== RABB1B (Ras-related protein RABB1b) in Arabidopsis thaliana ==

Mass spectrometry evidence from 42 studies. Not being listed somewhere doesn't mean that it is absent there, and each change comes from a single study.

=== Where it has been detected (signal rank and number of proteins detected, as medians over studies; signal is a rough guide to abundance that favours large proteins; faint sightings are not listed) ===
- seed; no. 600 of 7800 (1 study)
- rosette; no. 1100 of 4600 (2 studies)
- dry seed; no. 900 of 2800 (1 study)
- leaf trichomes; no. 580 of 940 (1 study)
- mature pollen; no. 1400 of 3700 (1 study)
- root; no. 1800 of 4800 (7 studies, 540 to 3500)
- seedling (Arabidopsis thaliana with Actinacidiphila bryophytorum); no. 1300 of 2400 (1 study)
- cultured cells; no. 1700 of 3500 (3 studies, 640 to 3700)
- seedling (Arabidopsis thaliana with Actinacidiphila cocklensis); no. 1400 of 2400 (1 study)
- leaf; no. 1600 of 3200 (6 studies, 1200 to 2600)
- cell suspension culture; no. 2100 of 4800 (1 study)
- seedling; no. 2100 of 4700 (11 studies, middle half 1300 to 3400)
- leaf epidermis (Arabidopsis thaliana with Fusarium graminearum); no. 2100 of 3600 (1 study)
- shoot; no. 2700 of 4400 (3 studies, 1400 to 3300)
- whole plant; no. 3100 of 5600 (4 studies, 1600 to 4500)

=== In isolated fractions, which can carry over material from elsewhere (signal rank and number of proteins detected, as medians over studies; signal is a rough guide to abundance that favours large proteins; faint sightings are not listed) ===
- root, plasma membrane; no. 710 of 4800 (1 study)
- seed, polysomes; no. 910 of 5300 (1 study)
- leaf, membranes; no. 680 of 2600 (1 study)
- cultured cells, clathrin-coated vesicles; no. 890 of 3400 (1 study)
- seed, monosomes; no. 1300 of 6300 (1 study)

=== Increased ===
- seeds of Arabidopsis thaliana accession Cvi-0 vs seeds of Arabidopsis thaliana accession Col-0 | Cvi-0 vs Col-0, imbibed seeds, monosomal fraction | 3.1x (n=3)
- Arabidopsis thaliana Col-0 plants | nitrogen starvation vs control with nitrogen | 2.1x (n=4)
- Arabidopsis thaliana plants | nitrogen starvation vs control with nitrogen, in atg5 knockout | 1.9x (n=4)
- Arabidopsis thaliana plants | nitrogen starvation vs control with nitrogen, in atg7 knockout | 2x (n=4)
- Arabidopsis thaliana plants | nitrogen starvation vs control with nitrogen, in atg8 nine-gene mutant | 2.1x (n=4)

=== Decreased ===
- shoots of 14-day-old Arabidopsis thaliana seedlings grown on MS Gelzan plates | proUBQ10::sfGFP-MfnG (OMY-producing) vs wild type | 1.5x (n=3)

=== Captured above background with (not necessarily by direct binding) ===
- anti-FLAG pull-downs from roots of Arabidopsis thaliana fei1fei2 seedlings | FLAG-tagged wild-type HSP70-1 pull-down vs untagged control | 2.5x (n=6)
- anti-GFP pull-downs from three-week-old Arabidopsis thaliana plants | SWP73A-YFP pull-down vs YFP-only control | quantified only in SWP73A bait (n=6)
- anti-GFP pull-downs from three-week-old Arabidopsis thaliana plants | SWP73B-YFP pull-down vs YFP-only control | quantified only in SWP73B bait (n=6)
- anti-GFP pull-downs from three-week-old Arabidopsis thaliana plants | SWI3D-YFP pull-down vs YFP-only control | quantified only in SWI3D bait (n=3)